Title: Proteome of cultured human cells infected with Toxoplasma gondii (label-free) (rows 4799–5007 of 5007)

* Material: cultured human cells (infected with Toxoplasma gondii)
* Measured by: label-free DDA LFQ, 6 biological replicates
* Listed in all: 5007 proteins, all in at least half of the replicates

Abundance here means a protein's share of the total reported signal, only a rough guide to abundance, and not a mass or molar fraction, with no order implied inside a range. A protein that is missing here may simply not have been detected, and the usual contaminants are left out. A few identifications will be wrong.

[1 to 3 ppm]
gene,accession,description,organism
ACBD7,Q8N6N7,Acyl-CoA-binding domain-containing protein 7,Homo sapiens
ACTR6,Q9GZN1,Actin-related protein 6,Homo sapiens
ADAT3,Q96EY9,Probable inactive tRNA-specific adenosine deaminase-like protein 3,Homo sapiens
ALG13,A0A096LNJ4,UDP-N-acetylglucosamine transferase subunit ALG13,Homo sapiens
ANKRD27,Q96NW4,Ankyrin repeat domain-containing protein 27,Homo sapiens
ARHGAP12,Q8IWW6,Rho GTPase-activating protein 12,Homo sapiens
ARL1,P40616,ADP-ribosylation factor-like protein 1,Homo sapiens
ARL14EP,Q8N8R7,ARL14 effector protein,Homo sapiens
ARL15,Q9NXU5,ADP-ribosylation factor-like protein 15,Homo sapiens
ARL8A,Q96BM9,ADP-ribosylation factor-like protein 8A,Homo sapiens
ARMC8,Q8IUR7,Armadillo repeat-containing protein 8,Homo sapiens
ARRB1,P49407,Beta-arrestin-1,Homo sapiens
ATAD5,Q96QE3,ATPase family AAA domain-containing protein 5,Homo sapiens
BSDC1,Q9NW68,BSD domain-containing protein 1,Homo sapiens
C17orf75,Q9HAS0,Protein Njmu-R1,Homo sapiens
C5orf22,Q49AR2,UPF0489 protein C5orf22,Homo sapiens
C8orf82,Q6P1X6,UPF0598 protein C8orf82,Homo sapiens
CAND2,O75155,Cullin-associated NEDD8-dissociated protein 2,Homo sapiens
CCNK,O75909,Cyclin-K,Homo sapiens
CDC42SE2,Q9NRR3,CDC42 small effector protein 2,Homo sapiens
CDC45,O75419,Cell division control protein 45 homolog,Homo sapiens
CENPU,Q71F23,Centromere protein U,Homo sapiens
CLCN7,P51798,H(+)/Cl(-) exchange transporter 7,Homo sapiens
COG3,Q96JB2,Conserved oligomeric Golgi complex subunit 3,Homo sapiens
CPLX1,O14810,Complexin-1,Homo sapiens
CREB1,P16220,Cyclic AMP-responsive element-binding protein 1,Homo sapiens
CSNK1G2/CSNK1G3,P78368,Casein kinase I isoform gamma-2,Homo sapiens
DCAF5,Q96JK2,DDB1- and CUL4-associated factor 5,Homo sapiens
DCP1B,Q8IZD4,mRNA-decapping enzyme 1B,Homo sapiens
DENND4C,Q5VZ89,DENN domain-containing protein 4C,Homo sapiens
DMD,P11532,Dystrophin,Homo sapiens
DNAJC1,Q96KC8,DnaJ homolog subfamily C member 1,Homo sapiens
DTL,Q9NZJ0,Denticleless protein homolog,Homo sapiens
DTNA,Q9Y4J8,Dystrobrevin alpha,Homo sapiens
DYRK1A,A0A2R8Y6I6,Dual specificity tyrosine-phosphorylation-regulated kinase 1A,Homo sapiens
E2F4,Q16254,Transcription factor E2F4,Homo sapiens
EIF1B,O60739,Eukaryotic translation initiation factor 1b,Homo sapiens
ERBIN,Q96RT1,Erbin,Homo sapiens
ETFDH,Q16134,"Electron transfer flavoprotein-ubiquinone oxidoreductase, mitochondrial",Homo sapiens
FAM120B,Q96EK7,Constitutive coactivator of peroxisome proliferator-activated receptor gamma,Homo sapiens
FBXO22,Q8NEZ5,F-box only protein 22,Homo sapiens
FEM1B,Q9UK73,Protein fem-1 homolog B,Homo sapiens
FKBP14,Q9NWM8,Peptidyl-prolyl cis-trans isomerase FKBP14,Homo sapiens
GABPB1,Q06547,GA-binding protein subunit beta-1,Homo sapiens
GCHFR,P30047,GTP cyclohydrolase 1 feedback regulatory protein,Homo sapiens
GDAP2,Q9NXN4,Ganglioside-induced differentiation-associated protein 2,Homo sapiens
GMEB1,Q9Y692,Glucocorticoid modulatory element-binding protein 1,Homo sapiens
GNAQ,P50148,Guanine nucleotide-binding protein G(q) subunit alpha,Homo sapiens
GPBP1,Q86WP2,Vasculin,Homo sapiens
GPCPD1,Q9NPB8,Glycerophosphocholine phosphodiesterase GPCPD1,Homo sapiens
GRPEL2,Q8TAA5,"GrpE protein homolog 2, mitochondrial",Homo sapiens
HAUS3,Q68CZ6,HAUS augmin-like complex subunit 3,Homo sapiens
HDGFL3,Q9Y3E1,Hepatoma-derived growth factor-related protein 3,Homo sapiens
HDHD2,Q9H0R4,Haloacid dehalogenase-like hydrolase domain-containing protein 2,Homo sapiens
HELZ,P42694,Probable helicase with zinc finger domain,Homo sapiens
IFT46,Q9NQC8,Intraflagellar transport protein 46 homolog,Homo sapiens
INO80C,Q6PI98,INO80 complex subunit C,Homo sapiens
INTS4,Q96HW7,Integrator complex subunit 4,Homo sapiens
INTS9,Q9NV88,Integrator complex subunit 9,Homo sapiens
IRF2BPL,Q9H1B7,Probable E3 ubiquitin-protein ligase IRF2BPL,Homo sapiens
LAMB1,P07942,Laminin subunit beta-1,Homo sapiens
LPP,Q93052,Lipoma-preferred partner,Homo sapiens
LRCH2,Q5VUJ6,Leucine-rich repeat and calponin homology domain-containing protein 2,Homo sapiens
LRCH3,Q96II8,DISP complex protein LRCH3,Homo sapiens
MARS2,Q96GW9,"Methionine--tRNA ligase, mitochondrial",Homo sapiens
MED24,O75448,Mediator of RNA polymerase II transcription subunit 24,Homo sapiens
MFGE8,Q08431,Lactadherin,Homo sapiens
MGST2,Q99735,Microsomal glutathione S-transferase 2,Homo sapiens
MIER1,Q8N108,Mesoderm induction early response protein 1,Homo sapiens
MINK1,Q8N4C8,Misshapen-like kinase 1,Homo sapiens
MRGBP,Q9NV56,MRG/MORF4L-binding protein,Homo sapiens
MTFR1L,Q9H019,Mitochondrial fission regulator 1-like,Homo sapiens
MTNAP1,Q9BSJ5,Mitochondrial nucleoid-associated protein 1,Homo sapiens
NACC1,Q96RE7,Nucleus accumbens-associated protein 1,Homo sapiens
NCAPG2,Q86XI2,Condensin-2 complex subunit G2,Homo sapiens
NEFL,P07196,Neurofilament light polypeptide,Homo sapiens
NEK7,Q8TDX7,Serine/threonine-protein kinase Nek7,Homo sapiens
NHSL3,Q9P206,NHS-like protein 3,Homo sapiens
NSUN6,Q8TEA1,tRNA (cytosine(72)-C(5))-methyltransferase NSUN6,Homo sapiens
NT5DC3,Q86UY8,5'-nucleotidase domain-containing protein 3,Homo sapiens
NTHL1,P78549,Endonuclease III-like protein 1,Homo sapiens
NUS1,Q96E22,Dehydrodolichyl diphosphate synthase complex subunit NUS1,Homo sapiens
NXN,Q6DKJ4,Nucleoredoxin,Homo sapiens
PABIR2,Q7Z309,PABIR family member 2,Homo sapiens
PALM,O75781,Paralemmin-1,Homo sapiens
PAPSS2,O95340,Bifunctional 3'-phosphoadenosine 5'-phosphosulfate synthase 2,Homo sapiens
PDE4DIP,Q5VU43,Myomegalin,Homo sapiens
PHF2,O75151,Lysine-specific demethylase PHF2,Homo sapiens
PIK3R2,O00459,Phosphatidylinositol 3-kinase regulatory subunit beta,Homo sapiens
PIK3R4,Q99570,Phosphoinositide 3-kinase regulatory subunit 4,Homo sapiens
PPFIBP1,Q86W92,Liprin-beta-1,Homo sapiens
PPIP5K2,O43314,Inositol hexakisphosphate and diphosphoinositol-pentakisphosphate kinase 2,Homo sapiens
PPOX,P50336,Protoporphyrinogen oxidase,Homo sapiens
PUS7L,Q9H0K6,Pseudouridylate synthase PUS7L,Homo sapiens
RAB11A,P62491,Ras-related protein Rab-11A,Homo sapiens
RBM20,Q5T481,RNA-binding protein 20,Homo sapiens
RELCH,Q9P260,RAB11-binding protein RELCH,Homo sapiens
RLIM,Q9NVW2,E3 ubiquitin-protein ligase RLIM,Homo sapiens
RNF25,Q96BH1,E3 ubiquitin-protein ligase RNF25,Homo sapiens
RPS6KA5,O75582,Ribosomal protein S6 kinase alpha-5,Homo sapiens
RRM2B,Q7LG56,Ribonucleoside-diphosphate reductase subunit M2 B,Homo sapiens
RXRG/RXRA/RXRB,P48443,Retinoic acid receptor RXR-gamma,Homo sapiens
SAR1B,Q9Y6B6,Small COPII coat GTPase SAR1B,Homo sapiens
SBF1,O95248,Myotubularin-related protein 5,Homo sapiens
SCD,O00767,Stearoyl-CoA desaturase,Homo sapiens
SDHAF2,Q9NX18,"Succinate dehydrogenase assembly factor 2, mitochondrial",Homo sapiens
SETMAR,Q53H47,Histone-lysine N-methyltransferase SETMAR,Homo sapiens
SIX1/SIX2,Q15475,Homeobox protein SIX1,Homo sapiens
SKA3,Q8IX90,Spindle and kinetochore-associated protein 3,Homo sapiens
SKP2,Q13309,S-phase kinase-associated protein 2,Homo sapiens
SLC25A19,Q9HC21,Mitochondrial thiamine pyrophosphate carrier,Homo sapiens
SMAD1,Q15797,Mothers against decapentaplegic homolog 1,Homo sapiens
SMAD2,Q15796,Mothers against decapentaplegic homolog 2,Homo sapiens
SMYD5,Q6GMV2,Protein-lysine N-trimethyltransferase SMYD5,Homo sapiens
SSBP3/SSBP2/SSBP4,Q9BWW4,Single-stranded DNA-binding protein 3,Homo sapiens
STAM2,O75886,Signal transducing adapter molecule 2,Homo sapiens
STK25,O00506,Serine/threonine-protein kinase 25,Homo sapiens
STK3,Q13188,Serine/threonine-protein kinase 3,Homo sapiens
TACC1,O75410,Transforming acidic coiled-coil-containing protein 1,Homo sapiens
TAOK2,Q9UL54,Serine/threonine-protein kinase TAO2,Homo sapiens
TARBP1,Q13395,tRNA (guanosine(18)-2'-O)-methyltransferase TARBP1,Homo sapiens
TCF12,Q99081,Transcription factor 12,Homo sapiens
TGGT1_202390,S7WAF1,S15 sporozoite-expressed protein,Toxoplasma gondii
TGGT1_203170,S7W3V1,OB-fold nucleic acid binding domain-containing protein,Toxoplasma gondii
TGGT1_203450,S7UVV0,DUF3228 domain-containing protein,Toxoplasma gondii
TGGT1_205380,S7UUI3,fructose-bisphosphatase,Toxoplasma gondii
TGGT1_206590,S7W2U0,Calcium-dependent protein kinase 1,Toxoplasma gondii
TGGT1_207770,A0A125YVW7,PCI domain-containing protein,Toxoplasma gondii
TGGT1_207830,A0A125YQH1,MORN repeat-containing protein,Toxoplasma gondii
TGGT1_209210,S7UJE4,K Homology domain-containing protein,Toxoplasma gondii
TGGT1_213870,S7UPJ5,ubiquitinyl hydrolase 1,Toxoplasma gondii
TGGT1_216790,A0A125YMA0,Putative ATP-binding cassette sub-family E member 1,Toxoplasma gondii
TGGT1_216900,S7ULY0,Anamorsin homolog,Toxoplasma gondii
TGGT1_218760,A0A125YYE8,Putative SNAP protein (Soluble N-ethylmaleimide-sensitive factor Attachment Protein),Toxoplasma gondii
TGGT1_218940,A0A125YLR0,Uncharacterized protein,Toxoplasma gondii
TGGT1_219270,A0A125YRY2,Multi-pass transmembrane protein,Toxoplasma gondii
TGGT1_219860,S7V1T5,DNA replication licensing factor MCM6,Toxoplasma gondii
TGGT1_222020,S7UL61,Phosphoglycerate kinase,Toxoplasma gondii
TGGT1_226910,S7UWU6,Glycogen debranching enzyme,Toxoplasma gondii
TGGT1_227960,A0A125YTC9,PCI domain-containing protein,Toxoplasma gondii
TGGT1_230340,S7V2D1,Uncharacterized protein,Toxoplasma gondii
TGGT1_231130,S7V256,BOS complex subunit NCLN,Toxoplasma gondii
TGGT1_232370,S7V2L8,CW-type Zinc Finger protein,Toxoplasma gondii
TGGT1_233350,A0A125YLB6,Nuclear transport factor 2,Toxoplasma gondii
TGGT1_250340,S7V0C6,Centrin 2,Toxoplasma gondii
TGGT1_250880,S7V031,adenosine kinase,Toxoplasma gondii
TGGT1_255660,S7V2I3,EF hand domain-containing protein,Toxoplasma gondii
TGGT1_257750,S7UZC0,Homocysteine s-methyltransferase domain-containing protein,Toxoplasma gondii
TGGT1_258070,S7UYW4,Signal recognition particle subunit SRP68,Toxoplasma gondii
TGGT1_259010,S7UYG8,Putative vacuolar ATP synthase subunit d,Toxoplasma gondii
TGGT1_259260,A0A125YKJ7,Membrane protein FtsH1,Toxoplasma gondii
TGGT1_260630,A0A125YNT8,DnaJ family Sec63 protein,Toxoplasma gondii
TGGT1_262710,S7W6R7,Copper transport protein,Toxoplasma gondii
TGGT1_263810,S7WDP7,Uncharacterized protein,Toxoplasma gondii
TGGT1_264440,A0A125YKE8,Signal recognition particle receptor subunit beta,Toxoplasma gondii
TGGT1_265250,S7UGW5,RNA recognition motif-containing protein,Toxoplasma gondii
TGGT1_265370,S7UHY5,Uncharacterized protein,Toxoplasma gondii
TGGT1_268570,S7V581,Zinc finger (CCCH type) motif-containing protein,Toxoplasma gondii
TGGT1_270530,S7V405,Ubiquitin fusion degradation protein UFD1CY,Toxoplasma gondii
TGGT1_271820,S7V4K7,lipoate--protein ligase,Toxoplasma gondii
TGGT1_271930,S7V4M0,Inner membrane complex protein 20,Toxoplasma gondii
TGGT1_273905,S7WCI7,Hsp70-binding protein 1,Toxoplasma gondii
TGGT1_275750,A0A125YK47,Small nuclear ribonucleoprotein E,Toxoplasma gondii
TGGT1_277760,S7W8K0,Putative adenylosuccinate lyase,Toxoplasma gondii
TGGT1_280560,S7UU79,"Selenide, water dikinase",Toxoplasma gondii
TGGT1_289620,S7UPV8,Dipeptidyl peptidase 1,Toxoplasma gondii
TGGT1_290030,S7UQ82,Transmembrane protein,Toxoplasma gondii
TGGT1_293590,A0A125YFZ7,Nodulation protein E,Toxoplasma gondii
TGGT1_294610,A0A125YKT4,"Putative histone lysine methyltransferase, SET",Toxoplasma gondii
TGGT1_297470,A0A125YSU4,Putative myosin light chain 2,Toxoplasma gondii
TGGT1_311310,A0A125YWN7,Serine/threonine-protein phosphatase,Toxoplasma gondii
TGGT1_312200,S7UTT9,Serine/threonine-protein phosphatase T,Toxoplasma gondii
TGGT1_312530,S7W8F0,"Splicing factor, CC1 family protein",Toxoplasma gondii
TGGT1_314740,S7UMG6,PSP protein,Toxoplasma gondii
TGGT1_316330,S7UM71,Superoxide dismutase [Fe],Toxoplasma gondii
TGGT1_316540,A0A125YUT4,IMC sub-compartment protein ISP3,Toxoplasma gondii
TGGT1_318440,S7UJM8,Helicase associated domain (Ha2) protein,Toxoplasma gondii
TGGT1_319850,S7UK80,"Splicing factor U2AF family SnRNP auxilary factor large subunit, RRM domain-containing protein",Toxoplasma gondii
TGGT1_320110,A0A125YZR7,DNA sliding clamp PCNA,Toxoplasma gondii
TGGT1_321640,S7UJ74,Cell division protein CDC48AP,Toxoplasma gondii
THEM4,Q5T1C6,Acyl-coenzyme A thioesterase THEM4,Homo sapiens
TLK1,Q9UKI8,Serine/threonine-protein kinase tousled-like 1,Homo sapiens
TMEM33,P57088,Transmembrane protein 33,Homo sapiens
TMEM65,Q6PI78,Transmembrane protein 65,Homo sapiens
TPMT,P51580,Thiopurine S-methyltransferase,Homo sapiens
TRAF6,Q9Y4K3,TNF receptor-associated factor 6,Homo sapiens
TRMT61B,Q9BVS5,"tRNA (adenine(58)-N(1))-methyltransferase, mitochondrial",Homo sapiens
UBE2E2/UBE2E3,Q96LR5,Ubiquitin-conjugating enzyme E2 E2,Homo sapiens
UBE2J1,Q9Y385,Ubiquitin-conjugating enzyme E2 J1,Homo sapiens
VMA22,Q96NT0,Vacuolar ATPase assembly protein VMA22,Homo sapiens
VRK3,Q8IV63,Serine/threonine-protein kinase VRK3,Homo sapiens
WDR13,Q9H1Z4,WD repeat-containing protein 13,Homo sapiens
WIPF1,O43516,WAS/WASL-interacting protein family member 1,Homo sapiens
XIAP,P98170,E3 ubiquitin-protein ligase XIAP,Homo sapiens
XPOT,O43592,Exportin-T,Homo sapiens
YIPF3,Q9GZM5,Protein YIPF3,Homo sapiens
YIPF4,Q9BSR8,Protein YIPF4,Homo sapiens
YPEL5,P62699,Protein yippee-like 5,Homo sapiens
ZNF148,Q9UQR1,Zinc finger protein 148,Homo sapiens
ZNF22,P17026,Zinc finger protein 22,Homo sapiens
ZNF444,Q8N0Y2,Zinc finger protein 444,Homo sapiens
ZNRF2,Q8NHG8,E3 ubiquitin-protein ligase ZNRF2,Homo sapiens
ZZZ3,Q8IYH5,ZZ-type zinc finger-containing protein 3,Homo sapiens

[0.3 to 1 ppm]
symbol,accession,description,matched species
DCP2,Q8IU60,m7GpppN-mRNA hydrolase,Homo sapiens
HMGCL,P35914,"Hydroxymethylglutaryl-CoA lyase, mitochondrial",Homo sapiens
OARD1,Q9Y530,ADP-ribose glycohydrolase OARD1,Homo sapiens
TGGT1_218540,A0A125YXV8,Putative peptidase S15,Toxoplasma gondii
TGGT1_263720,S7UXH0,HMG (High mobility group) box domain-containing protein,Toxoplasma gondii
THNSL1,Q8IYQ7,Threonine synthase-like 1,Homo sapiens